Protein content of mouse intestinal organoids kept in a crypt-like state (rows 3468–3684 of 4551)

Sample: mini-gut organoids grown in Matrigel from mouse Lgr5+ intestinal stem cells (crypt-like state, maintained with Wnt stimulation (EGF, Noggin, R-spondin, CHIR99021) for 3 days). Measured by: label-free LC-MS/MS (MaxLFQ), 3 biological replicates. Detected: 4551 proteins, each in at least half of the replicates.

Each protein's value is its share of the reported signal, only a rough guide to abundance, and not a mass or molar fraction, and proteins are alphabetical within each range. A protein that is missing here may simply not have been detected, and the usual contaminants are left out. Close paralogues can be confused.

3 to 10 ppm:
- Aak1 AP2-associated protein kinase 1
- Abcc1 Multidrug resistance-associated protein 1
- Acad10 Acyl-CoA dehydrogenase family member 10
- Actr10 Actin-related protein 10
- Agpat2 1-acyl-sn-glycerol-3-phosphate acyltransferase beta
- Akap13 A-kinase anchor protein 13
- Akt1 RAC-alpha serine/threonine-protein kinase
- Amacr Alpha-methylacyl-CoA racemase
- Anapc5 Anaphase-promoting complex subunit 5
- Apaf1 Apoptotic protease-activating factor 1
- Arg2 Arginase-2, mitochondrial
- Arhgef5 Rho guanine nucleotide exchange factor 5
- Armc8 Armadillo repeat-containing protein 8
- Atad2 ATPase family AAA domain-containing protein 2
- Ate1 Arginyl-tRNA--protein transferase 1
- Atg5 Autophagy protein 5
- B4galt1 Beta-1,4-galactosyltransferase 1
- Baz2a Bromodomain adjacent to zinc finger domain protein 2A
- Bet1 BET1 homolog
- Brd2 Bromodomain-containing protein 2
- Carnmt1 Carnosine N-methyltransferase
- Casz1 Zinc finger protein castor homolog 1
- Cdc123 Translation initiation factor eIF2 assembly protein
- Cdcp1 CUB domain-containing protein 1
- Cdk5 Cyclin-dependent kinase 5
- Cdkn2aipnl CDKN2AIP N-terminal-like protein
- Cds2 Phosphatidate cytidylyltransferase 2
- Cfap20 Cilia- and flagella-associated protein 20
- Cfl2 Cofilin-2
- Champ1 Chromosome alignment-maintaining phosphoprotein 1
- Chchd6 MICOS complex subunit Mic25
- Chd2 Chromodomain-helicase-DNA-binding protein 2
- Chga Chromogranin-A
- Chmp4c Charged multivesicular body protein 4c
- Ciao2b Cytosolic iron-sulfur assembly component 2B
- Cib1 Calcium and integrin-binding protein 1
- Clcn3 H(+)/Cl(-) exchange transporter 3
- Cldn15 Claudin-15
- Cmtm4 CKLF-like MARVEL transmembrane domain-containing protein 4
- Cnot2 CCR4-NOT transcription complex subunit 2
- Cnot3 CCR4-NOT transcription complex subunit 3
- Cobll1 Cordon-bleu protein-like 1
- Cog1 Conserved oligomeric Golgi complex subunit 1
- Cog2 Conserved oligomeric Golgi complex subunit 2
- Coq8b Atypical kinase COQ8B, mitochondrial
- Cox7a2l Cytochrome c oxidase subunit 7A2-like, mitochondrial
- Cryzl1 Quinone oxidoreductase-like protein 1
- Ctdspl/Ctdsp1 CTD small phosphatase-like protein
- Ctu2 Cytoplasmic tRNA 2-thiolation protein 2
- Ddx28 Probable ATP-dependent RNA helicase DDX28
- Ddx50 ATP-dependent RNA helicase DDX50
- Deptor DEP domain-containing mTOR-interacting protein
- Dguok Deoxyguanosine kinase, mitochondrial
- Dhrs13 Dehydrogenase/reductase SDR family member 13
- Dnm3 Dynamin-3
- Dock9 Dedicator of cytokinesis protein 9
- Ehmt2 Histone-lysine N-methyltransferase EHMT2
- Elovl7 Very long chain fatty acid elongase 7
- Enoph1 Enolase-phosphatase E1
- Epn1 Epsin-1
- Exoc5 Exocyst complex component 5
- Fam3a Protein FAM3A
- Fam76b Protein FAM76B
- Fars2 Phenylalanine--tRNA ligase, mitochondrial
- Fastkd5 FAST kinase domain-containing protein 5, mitochondrial
- Fcho2 F-BAR domain only protein 2
- Fnbp1l Formin-binding protein 1-like
- Foxk1 Forkhead box protein K1
- Fuom Fucose mutarotase
- Fxn Frataxin, mitochondrial
- Gcnt3 Beta-1,3-galactosyl-O-glycosyl-glycoprotein beta-1,6-N-acetylglucosaminyltransferase 3
- Ggact Gamma-glutamylaminecyclotransferase
- Gltp Glycolipid transfer protein
- Golga3 Golgin subfamily A member 3
- Gpatch8 G patch domain-containing protein 8
- Gprc5a Retinoic acid-induced protein 3
- Gsk3a Glycogen synthase kinase-3 alpha
- Gtf3c5 General transcription factor 3C polypeptide 5
- Heatr5b HEAT repeat-containing protein 5B
- Hsd17b2 Estradiol 17-beta-dehydrogenase 2
- Hsdl1 Inactive hydroxysteroid dehydrogenase-like protein 1
- Hspa13 Heat shock 70 kDa protein 13
- Hypk Huntingtin-interacting protein K
- Iah1 Isoamyl acetate-hydrolyzing esterase 1 homolog
- Ifngr1 Interferon gamma receptor 1
- Inf2 Inverted formin-2
- Inpp5f Phosphatidylinositide phosphatase SAC2
- Ints14 Integrator complex subunit 14
- Ints6 Integrator complex subunit 6
- Ints8 Integrator complex subunit 8
- Isca1 Iron-sulfur cluster assembly 1 homolog, mitochondrial
- Isca2 Iron-sulfur cluster assembly 2 homolog, mitochondrial
- Klhdc4 Kelch domain-containing protein 4
- Lemd3 Inner nuclear membrane protein Man1
- Limd1 LIM domain-containing protein 1
- Lims1 LIM and senescent cell antigen-like-containing domain protein 1
- Llgl1 Lethal(2) giant larvae protein homolog 1
- Lrp1 Prolow-density lipoprotein receptor-related protein 1
- Lsm14b Protein LSM14 homolog B
- Man1b1 Endoplasmic reticulum mannosyl-oligosaccharide 1,2-alpha-mannosidase
- Mboat7 Membrane-bound acylglycerophosphatidylinositol O-acyltransferase MBOAT7
- Mcee Methylmalonyl-CoA epimerase, mitochondrial
- Mcfd2 Multiple coagulation factor deficiency protein 2 homolog
- Med1 Mediator of RNA polymerase II transcription subunit 1
- Med14 Mediator of RNA polymerase II transcription subunit 14
- Mff Mitochondrial fission factor
- Mgat2 Alpha-1,6-mannosyl-glycoprotein 2-beta-N-acetylglucosaminyltransferase
- Mgme1 Mitochondrial genome maintenance exonuclease 1
- Micall2 MICAL-like protein 2
- Mme Neprilysin
- Morc3 MORC family CW-type zinc finger protein 3
- Morf4l1 Mortality factor 4-like protein 1
- Naa16 N-alpha-acetyltransferase 16, NatA auxiliary subunit
- Naa30 N-alpha-acetyltransferase 30
- Nanp N-acylneuraminate-9-phosphatase
- Nars2 Asparaginyl-tRNA synthetase
- Ndufaf4 NADH dehydrogenase [ubiquinone] 1 alpha subcomplex assembly factor 4
- Nlrc4 NLR family CARD domain-containing protein 4
- Nmd3 60S ribosomal export protein NMD3
- Nol8 Nucleolar protein 8
- Nsa2 Ribosome biogenesis protein NSA2 homolog
- Nsd3 Histone-lysine N-methyltransferase NSD3
- Nudt16l1 Tudor-interacting repair regulator protein
- Nxt1/Nxt2 NTF2-related export protein 1
- Oard1 ADP-ribose glycohydrolase OARD1
- Osbpl6 Oxysterol-binding protein-related protein 6
- Otud6b Deubiquitinase OTUD6B
- Pard3 Partitioning defective 3 homolog
- Parp2 Poly [ADP-ribose] polymerase 2
- Parp4 Protein mono-ADP-ribosyltransferase PARP4
- Parp9 Protein mono-ADP-ribosyltransferase PARP9
- Pdss2 All trans-polyprenyl-diphosphate synthase PDSS2
- Pfkfb2 6-phosphofructo-2-kinase/fructose-2,6-bisphosphatase 2
- Pfkm ATP-dependent 6-phosphofructokinase, muscle type
- Pgpep1 Pyroglutamyl-peptidase 1
- Phactr4 Phosphatase and actin regulator 4
- Pkn2 Serine/threonine-protein kinase N2
- Pkp1 Plakophilin-1
- Pkp4 Plakophilin-4
- Pld3 5'-3' exonuclease PLD3
- Pole DNA polymerase epsilon catalytic subunit A
- Polr1b DNA-directed RNA polymerase I subunit RPA2
- Polr1g DNA-directed RNA polymerase I subunit RPA34
- Polr2g DNA-directed RNA polymerase II subunit RPB7
- Polr2l DNA-directed RNA polymerases I, II, and III subunit RPABC5
- Pou2f1/Pou2f3/Pou2f2 POU domain, class 2, transcription factor 1
- Ppig Peptidyl-prolyl cis-trans isomerase G
- Ppp2r5e Serine/threonine-protein phosphatase 2A 56 kDa regulatory subunit epsilon isoform
- Ppwd1 Peptidylprolyl isomerase domain and WD repeat-containing protein 1
- Psen1 Presenilin-1
- Psmf1 Proteasome inhibitor PI31 subunit
- Ptk2 Focal adhesion kinase 1
- Rab3gap1 Rab3 GTPase-activating protein catalytic subunit
- Rbks Ribokinase
- Reps1 RalBP1-associated Eps domain-containing protein 1
- Rexo4 RNA exonuclease 4
- Rmdn1 Regulator of microtubule dynamics protein 1
- Rnaseh2b Ribonuclease H2 subunit B
- Rnaseh2c Ribonuclease H2 subunit C
- Rnf114 E3 ubiquitin-protein ligase RNF114
- Rpf1 Ribosome production factor 1
- Rpp38 Ribonuclease P protein subunit p38
- Rpusd4 Pseudouridylate synthase RPUSD4, mitochondrial
- Rtf1 RNA polymerase-associated protein RTF1 homolog
- Rusf1 RUS family member 1
- Rwdd1 RWD domain-containing protein 1
- Samd9l Sterile alpha motif domain-containing protein 9-like
- Scly Selenocysteine lyase
- Sdad1 Protein SDA1 homolog
- Sipa1l3 Signal-induced proliferation-associated 1-like protein 3
- Sirt2 NAD-dependent protein deacetylase sirtuin-2
- Slc5a1 Sodium/glucose cotransporter 1
- Smarcad1 SWI/SNF-related matrix-associated actin-dependent regulator of chromatin subfamily A containing DEAD/H box 1
- Smoc2 SPARC-related modular calcium-binding protein 2
- Soat2 Sterol O-acyltransferase 2
- Srgap2 SLIT-ROBO Rho GTPase-activating protein 2
- Stag1 Cohesin subunit SA-1
- Stambp STAM-binding protein
- Stard4 StAR-related lipid transfer protein 4
- Stx3 Syntaxin-3
- Sult1c2 Sulfotransferase 1C2
- Sun2 SUN domain-containing protein 2
- Surf6 Surfeit locus protein 6
- Tapt1 Transmembrane anterior posterior transformation protein 1
- Terf2 Telomeric repeat-binding factor 2
- Tex30 Testis-expressed protein 30
- Tgoln1/Tgoln2 Trans-Golgi network integral membrane protein 1
- Thoc3 THO complex subunit 3
- Tmem126a Transmembrane protein 126A
- Tmem236 Transmembrane protein 236
- Tmem9b/Tmem9 Transmembrane protein 9B
- Tox4 TOX high mobility group box family member 4
- Tprn Taperin
- Trim31 E3 ubiquitin-protein ligase TRIM31
- Trim32 E3 ubiquitin-protein ligase TRIM32
- Trip10 Cdc42-interacting protein 4
- Trmt1 tRNA (guanine(26)-N(2))-dimethyltransferase
- Tsen34 tRNA-splicing endonuclease subunit Sen34
- Tubal3 Tubulin alpha chain-like 3
- Txnrd2 Thioredoxin reductase 2, mitochondrial
- Uba5 Ubiquitin-like modifier-activating enzyme 5
- Ube2v2 Ubiquitin-conjugating enzyme E2 variant 2
- Uckl1 Uridine-cytidine kinase-like 1
- Uqcc5 Ubiquinol-cytochrome c reductase complex assembly factor 5
- Use1 Vesicle transport protein USE1
- Vill Villin-like protein
- Vkorc1l1 Vitamin K epoxide reductase complex subunit 1-like protein 1
- Vps18 Vacuolar protein sorting-associated protein 18 homolog
- Vps45 Vacuolar protein sorting-associated protein 45
- Vps50 Syndetin
- Vps52 Vacuolar protein sorting-associated protein 52 homolog
- Washc4 WASH complex subunit 4
- Wdr48 WD repeat-containing protein 48
- Yif1b Protein YIF1B
- Yipf3 Protein YIPF3
- Zbtb7a Zinc finger and BTB domain-containing protein 7A
- Znf830 Zinc finger protein 830